## Proteome of laser-microdissected stroma from human conventional serous borderline ovarian tumors [1-212 of 4455]

Serous borderline tumors are epithelial ovarian growths that do not invade the surrounding connective tissue. The stroma next to the tumor epithelium was cut from formalin-fixed, paraffin-embedded sections by laser microdissection and analyzed by label-free mass spectrometry. These are conventional borderline tumors, without micropapillary features.

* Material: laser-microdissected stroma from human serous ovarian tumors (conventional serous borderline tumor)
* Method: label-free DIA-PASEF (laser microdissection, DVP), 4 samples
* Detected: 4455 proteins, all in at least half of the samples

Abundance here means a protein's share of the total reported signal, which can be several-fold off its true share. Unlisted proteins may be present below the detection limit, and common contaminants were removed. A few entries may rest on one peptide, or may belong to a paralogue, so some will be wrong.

Rank,Symbol,Accession,Abundance (%)
1,ALB,P02768,5.5
2,COL1A2,P08123,4.8
3,COL1A1,P02452,4.4
4,H2BC1,Q96A08,3.7
5,H2AC21,Q8IUE6,3.3
6,H3-7,Q5TEC6,2.8
7,VIM,P08670,2.7
8,H4C1,P62805,2.5
9,ACTG1,P63261,2.1
10,COL6A3,P12111,1.8
11,COL3A1,P02461,1
12,COL6A1,P12109,0.9
13,IGHG1,P01857,0.9
14,COL6A2,P12110,0.88
15,TGFBI,Q15582,0.67
16,EEF1A1/EEF1A1P5,P68104,0.66
17,IGKC,P01834,0.63
18,HBB,P68871,0.58
19,APOA1,P02647,0.56
20,H3-3A,P84243,0.56
21,COL14A1,Q05707,0.55
22,H2AC4/H2AC25,P04908,0.54
23,H1-2,P16403,0.52
24,PKM,P14618,0.49
25,H2BC12,O60814,0.43
26,ACTBL2,Q562R1,0.4
27,TPM1,P09493,0.39
28,LMNA,P02545,0.38
29,IGHG2,P01859,0.37
30,EMILIN1,Q9Y6C2,0.35
31,TUBA1A,Q71U36,0.34
32,BGN,P21810,0.34
33,TUBB,P07437,0.33
34,HBA1,P69905,0.32
35,GAPDH,P04406,0.32
36,HSPA8,P11142,0.31
37,IGKV3-20,P01619,0.31
38,UBB/UBC/RPS27A/…,P0CG47,0.3
39,TUBA4A,P68366,0.29
40,SPON1,Q9HCB6,0.29
41,TF,P02787,0.29
42,ANXA5,P08758,0.28
43,IGHA1,P01876,0.27
44,MACROH2A2,Q9P0M6,0.27
45,FGB,P02675,0.27
46,HSP90AB1,P08238,0.27
47,HNRNPC,P07910,0.25
48,IGKV3-15,P01624,0.25
49,PRDX1,Q06830,0.25
50,SERPINA1,P01009,0.25
51,S100A6,P06703,0.23
52,YWHAZ,P63104,0.23
53,HNRNPA2B1,P22626,0.23
54,C3,P01024,0.22
55,HSPA5,P11021,0.21
56,KRT19,P08727,0.21
57,IGLC2/IGLC3,P0DOY2,0.21
58,TPM4,P67936,0.21
59,GSN,P06396,0.2
60,HP,P00738,0.2
61,SFPQ,P23246,0.19
62,EEF2,P13639,0.19
63,HPX,P02790,0.19
64,FBN1,P35555,0.19
65,IGKV3D-11/IGKV3-11,A0A0A0MRZ8,0.19
66,ACTA1,P68133,0.19
67,LUM,P51884,0.18
68,NCL,P19338,0.18
69,APOA2,P02652,0.18
70,MYH9,P35579,0.18
71,TMSB10,P63313,0.18
72,ENO1,P06733,0.17
73,SERPINA3,P01011,0.17
74,HSPA6,P17066,0.17
75,CFL1,P23528,0.16
76,H1-0,P07305,0.16
77,HSP90B1,P14625,0.16
78,H2BC26,Q8N257,0.16
79,PPIB,P23284,0.16
80,SLC25A6,P12236,0.16
81,RBP1,P09455,0.15
82,ATP5F1B,P06576,0.15
83,ATP5F1A,P25705,0.15
84,NPM1,P06748,0.15
85,LDHB,P07195,0.15
86,LMNB2,Q03252,0.15
87,LDHA,P00338,0.15
88,DCN,P07585,0.14
89,ORM1,P02763,0.14
90,HNRNPK,P61978,0.14
91,FABP5,Q01469,0.14
92,PDIA3,P30101,0.14
93,FLNA,P21333,0.13
94,AFG2B,Q9BVQ7,0.13
95,H1-5,P16401,0.13
96,ANXA6,P08133,0.13
97,YWHAG,P61981,0.13
98,CALM1/CALM2/CALM3,P0DP23,0.13
99,PPIA,P62937,0.12
100,GANAB,Q14697,0.12
101,HNRNPU,Q00839,0.12
102,F13A1,P00488,0.12
103,PFN1,P07737,0.12
104,MYL6,P60660,0.12
105,CKAP4,Q07065,0.12
106,TUBA4B,Q9H853,0.12
107,LGALS1,P09382,0.11
108,SERPINH1,P50454,0.11
109,EIF4A1,P60842,0.11
110,RPL8,P62917,0.11
111,COL12A1,Q99715,0.1
112,MSN,P26038,0.1
113,COL5A2,P05997,0.1
114,RPL7,P18124,0.099
115,CCDC198,Q9NVL8,0.099
116,SFTPA2,R4GMN3,0.098
117,ARPC3,O15145,0.098
118,C4A,P0C0L4,0.098
119,RPL10A,P62906,0.097
120,LCP1,P13796,0.096
121,SERPINC1,P01008,0.094
122,RPSA,P08865,0.094
123,KRT8,P05787,0.093
124,HSPA1A/HSPA1B,P0DMV8,0.093
125,RPL15,P61313,0.093
126,EEF1G,P26641,0.091
127,RAC2,P15153,0.091
128,TPI1,P60174,0.091
129,RPS15A,P62244,0.091
130,RPL6,Q02878,0.091
131,P4HB,P07237,0.091
132,RPS13,P62277,0.09
133,TRAPPC9,Q96Q05,0.09
134,FGG,P02679,0.089
135,IGLL5,B9A064,0.088
136,RPS3,P23396,0.087
137,DMRT2,Q9Y5R5,0.087
138,PRDX6,P30041,0.087
139,A2M,P01023,0.086
140,PGK1,P00558,0.085
141,HMGB1,P09429,0.085
142,DDX39B,Q13838,0.084
143,ALDH1A1,P00352,0.084
144,PEBP1,P30086,0.083
145,A1BG,P04217,0.083
146,CFB,P00751,0.081
147,TAGLN2,P37802,0.081
148,EEF1A2,Q05639,0.08
149,RPL13,P26373,0.08
150,DPYSL3,Q14195,0.08
151,RPS25,P62851,0.08
152,FN1,P02751,0.08
153,VAT1,Q99536,0.079
154,PRDX2,P32119,0.079
155,GC,P02774,0.078
156,ALDOA,P04075,0.078
157,SERPING1,P05155,0.078
158,APOC3,P02656,0.077
159,ANXA1,P04083,0.077
160,TKT,P29401,0.077
161,RPL18,Q07020,0.077
162,RPL23A,P62750,0.076
163,MT-CO2,P00403,0.076
164,CALR,P27797,0.076
165,VCAN,P13611,0.076
166,RPS9,P46781,0.076
167,NUCKS1,Q9H1E3,0.075
168,HP1BP3,Q5SSJ5,0.074
169,IGHV3-15,A0A0B4J1V0,0.074
170,PRDX3,P30048,0.074
171,XRCC5,P13010,0.073
172,HSP90AA1,P07900,0.072
173,GNAI2,P04899,0.071
174,RPL35,P42766,0.071
175,RPS8,P62241,0.071
176,PRPH,P41219,0.071
177,CTSD,P07339,0.07
178,RPL27A,P46776,0.07
179,ACTN4,O43707,0.07
180,CLTC,Q00610,0.07
181,PRDX5,P30044,0.07
182,FMOD,Q06828,0.07
183,AEBP1,Q8IUX7,0.069
184,ANXA2,P07355,0.069
185,HNRNPM,P52272,0.069
186,RPL31,P62899,0.068
187,COL18A1,P39060,0.068
188,PARK7,Q99497,0.068
189,FGA,P02671,0.068
190,RBMX,P38159,0.067
191,CDC5L,Q99459,0.067
192,MVP,Q14764,0.066
193,ACTN1,P12814,0.066
194,IDH1,O75874,0.066
195,AHCY,P23526,0.066
196,LGALS3,P17931,0.065
197,LASP1,Q14847,0.065
198,DPT,Q07507,0.065
199,GDI2,P50395,0.065
200,RPL26,P61254,0.065
201,HNRNPA1,P09651,0.064
202,PGM1,P36871,0.064
203,TUFM,P49411,0.064
204,KNG1,P01042,0.064
205,S100A9,P06702,0.063
206,RPS4X,P62701,0.063
207,RPS2,P15880,0.062
208,RPS14,P62263,0.062
209,APOH,P02749,0.062
210,APOA4,P06727,0.061
211,RPS6,P62753,0.061
212,TTR,P02766,0.061

Fibrillar collagens I and III, the collagen VI chains, TGFBI, biglycan and EMILIN-1 reflect the extracellular matrix of fibroblast-rich stroma. Albumin, immunoglobulins, hemoglobin, fibrinogen, transferrin and apolipoprotein A-I come from blood and interstitial fluid held in the tissue.